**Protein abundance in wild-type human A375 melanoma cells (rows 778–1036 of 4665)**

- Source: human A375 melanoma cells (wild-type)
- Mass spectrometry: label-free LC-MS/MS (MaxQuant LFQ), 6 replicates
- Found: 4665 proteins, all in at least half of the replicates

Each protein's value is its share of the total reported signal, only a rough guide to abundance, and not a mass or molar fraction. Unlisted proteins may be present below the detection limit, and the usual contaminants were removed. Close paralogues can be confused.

Large neutral amino acids transporter small subunit 1 (SLC7A5) [Q01650]: 220 ppm; Mitochondrial import receptor subunit TOM34 (TOMM34) [Q15785]: 220 ppm; Protein-glutamine gamma-glutamyltransferase 2 (TGM2) [P21980]: 220 ppm; 26S proteasome regulatory subunit 7 (PSMC2) [P35998]: 210 ppm; Glycylpeptide N-tetradecanoyltransferase 1 (NMT1) [P30419]: 210 ppm; Ras-related protein Rab-10 (RAB10) [P61026]: 210 ppm; Mitochondrial 2-oxoglutarate/malate carrier protein (SLC25A11) [Q02978]: 210 ppm; Acidic fibroblast growth factor intracellular-binding protein (FIBP) [O43427]: 210 ppm; UDP-glucose 6-dehydrogenase (UGDH) [O60701]: 210 ppm; Ribonuclease P protein subunit p30 (RPP30) [P78346]: 210 ppm; Programmed cell death 6-interacting protein (PDCD6IP) [Q8WUM4]: 210 ppm; Flavin reductase (NADPH) (BLVRB) [P30043]: 210 ppm; Eukaryotic translation elongation factor 1 epsilon-1 (EEF1E1) [O43324]: 210 ppm; Transcription factor BTF3 homolog 4 (BTF3L4) [Q96K17]: 210 ppm; Galectin-3 (LGALS3) [P17931]: 210 ppm, found in 5 of 6; MYG1 exonuclease (MYG1) [Q9HB07]: 210 ppm; Replication factor C subunit 1 (RFC1) [P35251]: 210 ppm; D-dopachrome decarboxylase (DDT/DDTL) [P30046]: 210 ppm; Replication protein A 14 kDa subunit (RPA3) [P35244]: 210 ppm; ATPase GET3 (GET3) [O43681]: 210 ppm; Reticulocalbin-1 (RCN1) [Q15293]: 210 ppm; ATP synthase peripheral stalk subunit OSCP, mitochondrial (ATP5PO) [P48047]: 210 ppm; Myb-binding protein 1A (MYBBP1A) [Q9BQG0]: 210 ppm; Cilia- and flagella-associated protein 298 (CFAP298) [P57076]: 210 ppm; Protein transport protein Sec61 subunit alpha isoform 1 (SEC61A1) [P61619]: 210 ppm; Alpha-mannosidase 2C1 (MAN2C1) [Q9NTJ4]: 210 ppm, found in 4 of 6; AH receptor-interacting protein (AIP) [O00170]: 210 ppm.
Ribonucleoside-diphosphate reductase large subunit (RRM1) [P23921]: 210 ppm; Fatty acid-binding protein 5 (FABP5) [Q01469]: 210 ppm; Perilipin-3 (PLIN3) [O60664]: 210 ppm; Ornithine aminotransferase, mitochondrial (OAT) [P04181]: 210 ppm; Rab GDP dissociation inhibitor alpha (GDI1) [P31150]: 210 ppm; Acetyl-CoA acetyltransferase, mitochondrial (ACAT1) [P24752]: 210 ppm; Myotrophin (MTPN) [P58546]: 210 ppm; Splicing factor 3A subunit 3 (SF3A3) [Q12874]: 210 ppm; DNA replication licensing factor MCM2 (MCM2) [P49736]: 210 ppm; Guanine nucleotide-binding protein-like 3 (GNL3) [Q9BVP2]: 210 ppm; RNA cytosine C(5)-methyltransferase NSUN2 (NSUN2) [Q08J23]: 210 ppm; Ankycorbin (RAI14) [Q9P0K7]: 210 ppm; 3'(2'),5'-bisphosphate nucleotidase 1 (BPNT1) [O95861]: 200 ppm; Succinate dehydrogenase [ubiquinone] flavoprotein subunit, mitochondrial (SDHA) [P31040]: 200 ppm; Phosducin-like protein 3 (PDCL3) [Q9H2J4]: 200 ppm; Monocarboxylate transporter 1 (SLC16A1) [P53985]: 200 ppm; Mannose-P-dolichol utilization defect 1 protein (MPDU1) [O75352]: 200 ppm; Elongin-B (ELOB) [Q15370]: 200 ppm; S-adenosylhomocysteine hydrolase-like protein 1 (AHCYL1) [O43865]: 200 ppm; Cystatin-B (CSTB) [P04080]: 200 ppm; Translocon-associated protein subunit delta (SSR4) [P51571]: 200 ppm; Putative RNA-binding protein Luc7-like 2 (LUC7L2) [Q9Y383]: 200 ppm; ATP-dependent RNA helicase DDX19A (DDX19A) [Q9NUU7]: 200 ppm; Zinc finger MIZ domain-containing protein 1 (ZMIZ1/ZMIZ2) [Q9ULJ6]: 200 ppm; Cell growth-regulating nucleolar protein (LYAR) [Q9NX58]: 200 ppm; Phenylalanine--tRNA ligase alpha subunit (FARSA) [Q9Y285]: 200 ppm; Catalase (CAT) [P04040]: 200 ppm.
Mitotic checkpoint protein BUB3 (BUB3) [O43684]: 200 ppm; F-actin-capping protein subunit alpha-2 (CAPZA2) [P47755]: 200 ppm; Protein S100-A13 (S100A13) [Q99584]: 200 ppm; Heterogeneous nuclear ribonucleoprotein U-like protein 1 (HNRNPUL1) [Q9BUJ2]: 200 ppm; Polyadenylate-binding protein 2 (PABPN1/BCL2L2) [Q86U42]: 200 ppm; RNA-binding protein 14 (RBM14) [Q96PK6]: 200 ppm; Sideroflexin-1 (SFXN1) [Q9H9B4]: 200 ppm; Cell division control protein 42 homolog (CDC42) [P60953]: 200 ppm; UMP-CMP kinase (CMPK1) [P30085]: 200 ppm; Tropomodulin-3 (TMOD3) [Q9NYL9]: 200 ppm; Large ribosomal subunit protein P1 (RPLP1) [P05386]: 200 ppm; RNA-binding protein RO60 (RO60) [P10155]: 200 ppm; Hippocalcin-like protein 1 (HPCAL1) [P37235]: 200 ppm; Coatomer subunit beta' (COPB2) [P35606]: 200 ppm; Ribosomal protein eS27-like (RPS27L) [Q71UM5]: 200 ppm; Eukaryotic translation initiation factor 5B (EIF5B) [O60841]: 200 ppm; Apoptosis-inducing factor 1, mitochondrial (AIFM1) [O95831]: 200 ppm; 14 kDa phosphohistidine phosphatase (PHPT1) [Q9NRX4]: 200 ppm; Cathepsin D (CTSD) [P07339]: 200 ppm; MOB kinase activator 1A (MOB1A/MOB1B) [Q9H8S9]: 190 ppm; Scaffold attachment factor B2 (SAFB2) [Q14151]: 190 ppm; Malignant T-cell-amplified sequence 1 (MCTS1) [Q9ULC4]: 190 ppm; Serine/threonine-protein phosphatase 5 (PPP5C) [P53041]: 190 ppm; Transmembrane emp24 domain-containing protein 7 (TMED7/TICAM2) [Q9Y3B3]: 190 ppm; Ceramide synthase 2 (CERS2) [Q96G23]: 190 ppm; mRNA export factor RAE1 (RAE1) [P78406]: 190 ppm; Surfeit locus protein 4 (SURF4) [O15260]: 190 ppm.
Protein ERGIC-53 (LMAN1) [P49257]: 190 ppm; Ribose-phosphate pyrophosphokinase 2 (PRPS2) [P11908]: 190 ppm; Dolichol-phosphate mannosyltransferase subunit 1 (DPM1) [O60762]: 190 ppm; Splicing factor 3A subunit 1 (SF3A1) [Q15459]: 190 ppm; Double-stranded RNA-specific adenosine deaminase (ADAR) [P55265]: 190 ppm; Septin-11 (SEPTIN11) [Q9NVA2]: 190 ppm; Cytosol aminopeptidase (LAP3) [P28838]: 190 ppm; Tubulin-specific chaperone A (TBCA) [O75347]: 190 ppm; Proteasomal ubiquitin receptor ADRM1 (ADRM1) [Q16186]: 190 ppm; Ubiquitin carboxyl-terminal hydrolase 5 (USP5) [P45974]: 190 ppm; Xaa-Pro dipeptidase (PEPD) [P12955]: 190 ppm; Glycogen phosphorylase, liver form (PYGL) [P06737]: 190 ppm; Pyruvate dehydrogenase E1 component subunit alpha, somatic form, mitochondrial (PDHA1) [P08559]: 190 ppm; Adipocyte plasma membrane-associated protein (APMAP) [Q9HDC9]: 190 ppm; SRSF protein kinase 2 (SRPK2) [P78362]: 190 ppm; Valine--tRNA ligase (VARS1) [P26640]: 190 ppm; Clathrin light chain A (CLTA) [P09496]: 190 ppm; WD40 repeat-containing protein SMU1 (SMU1) [Q2TAY7]: 190 ppm; H/ACA ribonucleoprotein complex subunit 1 (GAR1) [Q9NY12]: 190 ppm; Peptidyl-prolyl cis-trans isomerase FKBP10 (FKBP10) [Q96AY3]: 190 ppm; Translocon-associated protein subunit alpha (SSR1) [P43307]: 190 ppm; 2',3'-cyclic-nucleotide 3'-phosphodiesterase (CNP) [P09543]: 190 ppm; Serrate RNA effector molecule homolog (SRRT) [Q9BXP5]: 190 ppm; Hexokinase-1 (HK1) [P19367]: 190 ppm; Secernin-1 (SCRN1) [Q12765]: 190 ppm; Small nuclear ribonucleoprotein G (SNRPG/SNRPGP15) [P62308]: 190 ppm; Dynamin-1-like protein (DNM1L) [O00429]: 180 ppm.
Phosphopentomutase (PGM2) [Q96G03]: 180 ppm; NADH dehydrogenase [ubiquinone] 1 alpha subcomplex subunit 8 (NDUFA8) [P51970]: 180 ppm; Annexin A4 (ANXA4) [P09525]: 180 ppm; U5 small nuclear ribonucleoprotein 40 kDa protein (SNRNP40) [Q96DI7]: 180 ppm; Protein arginine N-methyltransferase 5 (PRMT5) [O14744]: 180 ppm; 6-phosphogluconolactonase (PGLS) [O95336]: 180 ppm; Glycerol-3-phosphate dehydrogenase, mitochondrial (GPD2) [P43304]: 180 ppm; Mitochondrial-processing peptidase subunit beta (PMPCB) [O75439]: 180 ppm; Stomatin (STOM) [P27105]: 180 ppm; Apoptosis inhibitor 5 (API5) [Q9BZZ5]: 180 ppm; Alkyldihydroxyacetonephosphate synthase, peroxisomal (AGPS) [O00116]: 180 ppm; Insulin-like growth factor 2 mRNA-binding protein 3 (IGF2BP3) [O00425]: 180 ppm; Mitochondrial import receptor subunit TOM20 homolog (TOMM20) [Q15388]: 180 ppm; Signal transducer and activator of transcription 1-alpha/beta (STAT1) [P42224]: 180 ppm; Cysteine and glycine-rich protein 1 (CSRP1) [P21291]: 180 ppm; Phosphoglucomutase-1 (PGM1) [P36871]: 180 ppm; Nucleolysin TIAR (TIAL1) [Q01085]: 180 ppm; Multiple PDZ domain protein (MPDZ) [O75970]: 180 ppm, found in 5 of 6; Acetyl-CoA acetyltransferase, cytosolic (ACAT2) [Q9BWD1]: 180 ppm; Acylamino-acid-releasing enzyme (APEH) [P13798]: 180 ppm; Lamin-B2 (LMNB2) [Q03252]: 180 ppm; DNA (cytosine-5)-methyltransferase 1 (DNMT1) [P26358]: 180 ppm; Thyroid hormone receptor-associated protein 3 (THRAP3) [Q9Y2W1]: 180 ppm; N-alpha-acetyltransferase 10 (NAA10) [P41227]: 180 ppm; mRNA turnover protein 4 homolog (MRTO4) [Q9UKD2]: 180 ppm; Kinesin-1 heavy chain (KIF5B) [P33176]: 180 ppm; Glutamine--fructose-6-phosphate aminotransferase [isomerizing] 1 (GFPT1) [Q06210]: 180 ppm.
Coatomer subunit epsilon (COPE) [O14579]: 180 ppm; Beta-hexosaminidase subunit beta (HEXB) [P07686]: 180 ppm; Prolyl endopeptidase (PREP) [P48147]: 180 ppm; Tumor protein D54 (TPD52L2) [O43399]: 180 ppm; RNA-binding protein FXR1 (FXR1) [P51114]: 180 ppm; PDZ and LIM domain protein 1 (PDLIM1) [O00151]: 180 ppm; Mitochondrial import receptor subunit TOM70 (TOMM70) [O94826]: 180 ppm; Ubiquitin-conjugating enzyme E2 variant 1 (UBE2V1) [Q13404]: 180 ppm; Serine/threonine-protein phosphatase PP1-gamma catalytic subunit (PPP1CC) [P36873]: 180 ppm; SAP domain-containing ribonucleoprotein (SARNP) [P82979]: 180 ppm; ATP-dependent 6-phosphofructokinase, muscle type (PFKM) [P08237]: 180 ppm; Cytosolic non-specific dipeptidase (CNDP2) [Q96KP4]: 180 ppm; N-alpha-acetyltransferase 15, NatA auxiliary subunit (NAA15) [Q9BXJ9]: 180 ppm; UDP-glucose:glycoprotein glucosyltransferase 1 (UGGT1) [Q9NYU2]: 180 ppm; Acyl-protein thioesterase 2 (LYPLA2) [O95372]: 180 ppm; Stalled ribosome sensor GCN1 (GCN1) [Q92616]: 180 ppm; Voltage-gated monoatomic cation channel TMEM109 (TMEM109) [Q9BVC6]: 180 ppm; 4-trimethylaminobutyraldehyde dehydrogenase (ALDH9A1) [P49189]: 180 ppm; Glutaminase kidney isoform, mitochondrial (GLS) [O94925]: 180 ppm; Nucleosome assembly protein 1-like 4 (NAP1L4) [Q99733]: 170 ppm; Acylglycerol kinase, mitochondrial (AGK) [Q53H12]: 170 ppm; Ubiquitin-fold modifier 1 (UFM1) [P61960]: 170 ppm; ADP-sugar pyrophosphatase (NUDT5) [Q9UKK9]: 170 ppm; DnaJ homolog subfamily C member 8 (DNAJC8) [O75937]: 170 ppm; Heterochromatin protein 1-binding protein 3 (HP1BP3) [Q5SSJ5]: 170 ppm; Isocitrate dehydrogenase [NADP], mitochondrial (IDH2) [P48735]: 170 ppm; Serpin B6 (SERPINB6) [P35237]: 170 ppm.
UDP-N-acetylhexosamine pyrophosphorylase (UAP1) [Q16222]: 170 ppm; Calpain-2 catalytic subunit (CAPN2) [P17655]: 170 ppm; Phosphatidylinositol transfer protein beta isoform (PITPNB) [P48739]: 170 ppm; Vesicle-trafficking protein SEC22b (SEC22B) [O75396]: 170 ppm; Signal peptide peptidase (HM13) [Q8TCT9]: 170 ppm; Leucine-rich repeat-containing protein 47 (LRRC47) [Q8N1G4]: 170 ppm; Cation-dependent mannose-6-phosphate receptor (M6PR) [P20645]: 170 ppm; Importin-9 (IPO9) [Q96P70]: 170 ppm; Dynamin-2 (DNM2) [P50570]: 170 ppm; Nucleolar transcription factor 1 (UBTF) [P17480]: 170 ppm; Remodeling and spacing factor 1 (RSF1) [Q96T23]: 170 ppm; Casein kinase II subunit beta (CSNK2B) [P67870]: 170 ppm; Syntaxin-4 (STX4) [Q12846]: 170 ppm; Myosin-14 (MYH14) [Q7Z406]: 170 ppm; Aminopeptidase B (RNPEP) [Q9H4A4]: 170 ppm; Mesencephalic astrocyte-derived neurotrophic factor (MANF) [P55145]: 170 ppm; Ubiquitin thioesterase OTUB1 (OTUB1) [Q96FW1]: 170 ppm; EH domain-containing protein 1 (EHD1) [Q9H4M9]: 170 ppm; ATP synthase peripheral stalk subunit b, mitochondrial (ATP5PB) [P24539]: 170 ppm; Condensin complex subunit 1 (NCAPD2) [Q15021]: 170 ppm; Beta-centractin (ACTR1B) [P42025]: 170 ppm; m7GpppX diphosphatase (DCPS) [Q96C86]: 170 ppm; Extended synaptotagmin-1 (ESYT1) [Q9BSJ8]: 170 ppm; La-related protein 1 (LARP1) [Q6PKG0]: 170 ppm; Nuclear cap-binding protein subunit 1 (NCBP1) [Q09161]: 170 ppm; Transmembrane emp24 domain-containing protein 2 (TMED2) [Q15363]: 170 ppm; Tubulin-folding cofactor B (TBCB) [Q99426]: 160 ppm.
Protein CDV3 homolog (CDV3) [Q9UKY7]: 160 ppm; DnaJ homolog subfamily A member 2 (DNAJA2) [O60884]: 160 ppm; DnaJ homolog subfamily B member 1 (DNAJB1) [P25685]: 160 ppm; Kinectin (KTN1) [Q86UP2]: 160 ppm; Platelet-activating factor acetylhydrolase IB subunit beta (PAFAH1B1) [P43034]: 160 ppm; ADP-ribosylation factor-like protein 3 (ARL3) [P36405]: 160 ppm; Thioredoxin-related transmembrane protein 1 (TMX1) [Q9H3N1]: 160 ppm; Transmembrane emp24 domain-containing protein 5 (TMED5) [Q9Y3A6]: 160 ppm; Sorting nexin-5 (SNX5) [Q9Y5X3]: 160 ppm; Tricarboxylate transport protein, mitochondrial (SLC25A1) [P53007]: 160 ppm; Coiled-coil domain-containing protein 124 (CCDC124) [Q96CT7]: 160 ppm; Elongation factor 1-alpha 2 (EEF1A2) [Q05639]: 160 ppm; DNA mismatch repair protein Msh2 (MSH2) [P43246]: 160 ppm; Protein VAC14 homolog (VAC14) [Q08AM6]: 160 ppm; Vesicular integral-membrane protein VIP36 (LMAN2) [Q12907]: 160 ppm; FAST kinase domain-containing protein 4 (TBRG4) [Q969Z0]: 160 ppm; Developmentally-regulated GTP-binding protein 1 (DRG1) [Q9Y295]: 160 ppm; Aflatoxin B1 aldehyde reductase member 2 (AKR7A2) [O43488]: 160 ppm; Phospholipase A-2-activating protein (PLAA) [Q9Y263]: 160 ppm; C-terminal-binding protein 2 (CTBP2) [P56545]: 160 ppm; Ubiquitin-conjugating enzyme E2 K (UBE2K) [P61086]: 160 ppm; Protein-L-isoaspartate(D-aspartate) O-methyltransferase (PCMT1) [P22061]: 160 ppm; Golgin subfamily B member 1 (GOLGB1) [Q14789]: 160 ppm; Ubiquitin carboxyl-terminal hydrolase isozyme L1 (UCHL1) [P09936]: 160 ppm; Copine-1 (CPNE1) [Q99829]: 160 ppm; SH3 domain-containing kinase-binding protein 1 (SH3KBP1) [Q96B97]: 160 ppm; SPATS2-like protein (SPATS2L) [Q9NUQ6]: 160 ppm.
Metastasis-associated protein MTA2 (MTA2) [O94776]: 160 ppm; Cyclin-dependent kinase 6 (CDK6) [Q00534]: 160 ppm; Nuclear pore complex protein Nup93 (NUP93) [Q8N1F7]: 160 ppm; CXXC motif containing zinc binding protein (CZIB) [Q9NWV4]: 160 ppm; Pescadillo homolog (PES1) [O00541]: 160 ppm; Dihydrolipoyllysine-residue succinyltransferase component of 2-oxoglutarate dehydrogenase complex, mitochondrial (DLST) [P36957]: 160 ppm; 26S proteasome non-ATPase regulatory subunit 5 (PSMD5) [Q16401]: 160 ppm; High mobility group protein B3 (HMGB3) [O15347]: 160 ppm; Proline-, glutamic acid- and leucine-rich protein 1 (PELP1) [Q8IZL8]: 160 ppm; Carbonyl reductase [NADPH] 3 (CBR3) [O75828]: 160 ppm; 14-3-3 protein eta (YWHAH) [Q04917]: 160 ppm; 26S proteasome non-ATPase regulatory subunit 12 (PSMD12) [O00232]: 160 ppm; 28 kDa heat- and acid-stable phosphoprotein (PDAP1) [Q13442]: 160 ppm; Ribosome production factor 2 homolog (RPF2) [Q9H7B2]: 160 ppm; Proteasome activator complex subunit 2 (PSME2) [Q9UL46]: 160 ppm; Nuclear mitotic apparatus protein 1 (NUMA1) [Q14980]: 160 ppm; Ubiquitin carboxyl-terminal hydrolase 14 (USP14) [P54578]: 160 ppm; Transmembrane 9 superfamily member 3 (TM9SF3) [Q9HD45]: 160 ppm; Nucleolar complex protein 2 homolog (NOC2L) [Q9Y3T9]: 160 ppm; Interferon-induced, double-stranded RNA-activated protein kinase (EIF2AK2) [P19525]: 160 ppm; Gamma-glutamyl hydrolase (GGH) [Q92820]: 160 ppm; COP9 signalosome complex subunit 5 (COPS5) [Q92905]: 160 ppm; Cold shock domain-containing protein E1 (CSDE1) [O75534]: 160 ppm; Protein Niban 2 (NIBAN2) [Q96TA1]: 160 ppm; Mitochondrial proton/calcium exchanger protein (LETM1) [O95202]: 160 ppm; Thioredoxin domain-containing protein 12 (TXNDC12) [O95881]: 160 ppm; Quinone oxidoreductase (CRYZ) [Q08257]: 160 ppm.
CD59 glycoprotein (CD59) [P13987]: 160 ppm; Sister chromatid cohesion protein PDS5 homolog A (PDS5A) [Q29RF7]: 160 ppm; Endothelial differentiation-related factor 1 (EDF1) [O60869]: 160 ppm; Emerin (EMD) [P50402]: 160 ppm; Coronin-1B (CORO1B) [Q9BR76]: 160 ppm; H/ACA ribonucleoprotein complex subunit 2 (NHP2) [Q9NX24]: 160 ppm; Oxygen-dependent coproporphyrinogen-III oxidase, mitochondrial (CPOX) [P36551]: 160 ppm; Microtubule-associated protein 1 light chain 3 beta (MAP1LC3B/MAP1LC3B2) [Q9GZQ8]: 150 ppm; GDP-fucose protein O-fucosyltransferase 1 (POFUT1) [Q9H488]: 150 ppm; Importin subunit alpha-3 (KPNA4) [O00629]: 150 ppm; Signal peptidase complex subunit 2 (SPCS2) [Q15005]: 150 ppm; NHP2-like protein 1 (SNU13) [P55769]: 150 ppm; SRA stem-loop-interacting RNA-binding protein, mitochondrial (SLIRP) [Q9GZT3]: 150 ppm; Cytoplasmic FMR1-interacting protein 1 (CYFIP1) [Q7L576]: 150 ppm; SWI/SNF complex subunit SMARCC1 (SMARCC1) [Q92922]: 150 ppm; Dynein light chain roadblock-type 1 (DYNLRB1/DYNLRB2) [Q9NP97]: 150 ppm.